Serine/threonine-protein phosphatase 2A 55 kDa regulatory subunit B delta isoform (PPP2R2D) in Gallus gallus

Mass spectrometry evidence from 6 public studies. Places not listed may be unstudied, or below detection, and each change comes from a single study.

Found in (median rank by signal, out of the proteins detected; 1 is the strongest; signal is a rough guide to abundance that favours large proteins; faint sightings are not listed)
• midbrain | no. 1400 of 5800 (1 study)
• brain | no. 2600 of 6300 (1 study)
• chondrogenic micromass culture | no. 2600 of 5900 (1 study)
• DT40 cells | no. 3000 of 5100 (2 studies, 2300 to 3700)

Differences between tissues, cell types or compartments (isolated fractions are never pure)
• Gallus gallus embryo cells | migrasomes (collagen) vs cell body | 1.4x lower (n=3)
• Gallus gallus embryo cells | migrasomes (trypsin) vs cell body | 1.8x lower (n=2)